Bccip, BRCA2 and CDKN1A interacting protein in Rattus norvegicus

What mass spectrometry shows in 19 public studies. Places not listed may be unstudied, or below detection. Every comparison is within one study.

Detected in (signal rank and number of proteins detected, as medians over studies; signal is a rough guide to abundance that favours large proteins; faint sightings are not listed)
- INS-1E cells  rank 1200 of 10000 (1 study)
- heart primordium  rank 1600 of 7200 (1 study)
- RCS cells  rank 1300 of 3400 (1 study)
- astrocytes  rank 1700 of 3700 (1 study)
- primitive heart tube  rank 2400 of 7100 (1 study)
- thymus  rank 1900 of 3800 (1 study)
- spermatids  rank 2100 of 4200 (1 study)
- INS-1 cells  rank 2400 of 5000 (1 study)
- spermatocytes  rank 2200 of 4300 (1 study)
- PC12 cells  rank 2200 of 3700 (2 studies, 2000 to 2400)
- NR8383 cells  rank 2900 of 6000 (1 study)
- Sertoli cells  rank 2500 of 4400 (1 study)
- submandibular gland  rank 2800 of 4700 (1 study)
- cultured neuronal cells  rank 3300 of 6300 (1 study)
- neurointermediate lobe of pituitary  rank 4100 of 7000 (1 study)
- spinal cord  rank 4300 of 7100 (1 study)
- left ventricle  rank 3700 of 5400 (1 study)
- kidney  rank 4900 of 7600 (2 studies, 4700 to 5200)
- bone marrow mesenchymal stromal cells  rank 5100 of 7300 (1 study)

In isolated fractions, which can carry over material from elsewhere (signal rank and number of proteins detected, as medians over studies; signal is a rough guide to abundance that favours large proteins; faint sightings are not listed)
- INS-1E cells, cytoplasm  rank 890 of 6800 (1 study)

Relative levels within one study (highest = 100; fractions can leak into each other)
- fractions of INS-1E cells: cytoplasm 100, whole 54, membranes 13, nucleus 8

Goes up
- 7-day myotubes vs undifferentiated myoblasts, in membrane-enriched fraction of rat L6 myoblast cell line differentiated into myotubes: 1.4x (n=3)

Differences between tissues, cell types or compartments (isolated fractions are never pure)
- membrane fraction vs total lysate, in Rattus norvegicus INS-1E cells: 4.6x lower (n=3)
- nucleus vs total lysate, in Rattus norvegicus INS-1E cells: 7.1x lower (n=3)